Drosophila melanogaster CG6543 – CG6543, isoform A [Q7JR58]

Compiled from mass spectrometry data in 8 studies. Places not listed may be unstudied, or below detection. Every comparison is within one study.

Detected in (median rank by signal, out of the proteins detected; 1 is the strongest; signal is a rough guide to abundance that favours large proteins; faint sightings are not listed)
midgut: no. 120 of 1400 (1 study)
trachea: no. 89 of 700 (1 study)
whole body: no. 240 of 3100 (1 study)
S2R+ cells: no. 360 of 4200 (1 study)
male accessory gland: no. 230 of 1500 (1 study)
female reproductive tract: no. 460 of 1700 (1 study)

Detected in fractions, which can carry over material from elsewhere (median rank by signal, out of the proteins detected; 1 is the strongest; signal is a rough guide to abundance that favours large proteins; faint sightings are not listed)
S2 cells, lipid droplets: no. 190 of 4100 (1 study)
embryo, nucleus: no. 400 of 3600 (1 study)

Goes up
reproductive tract of adult mated female Drosophila melanogaster with ovaries removed; mating with iab-6cocu males vs mating with wild-type males: 2-fold (n=5)

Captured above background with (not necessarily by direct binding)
NeutrAvidin pull-downs of biotinylated proteins from fat body of Drosophila melanogaster larvae 0 h after wing imaginal disc ablation; Golgi Mgat2-TurboID vs cytosolic V5-TurboID labeling: 2.7-fold (n=3)
NeutrAvidin pull-downs of biotinylated proteins from fat body of Drosophila melanogaster larvae 0 h after wing imaginal disc ablation; ER BirA*G3-ER vs cytosolic V5-TurboID labeling: 2.2-fold (n=3)
anti-HA pull-downs from Drosophila melanogaster; Nxf2-HA pull-down vs untagged control: 10-fold (n=2)